== 13,14-dihydro-15-keto-PGD2 ==

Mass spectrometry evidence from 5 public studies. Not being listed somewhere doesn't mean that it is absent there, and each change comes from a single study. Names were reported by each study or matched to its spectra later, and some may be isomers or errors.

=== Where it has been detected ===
  blood plasma (Homo sapiens)	3 studies
  blood serum (Mus musculus)	3 studies
  liver (Homo sapiens)	1 study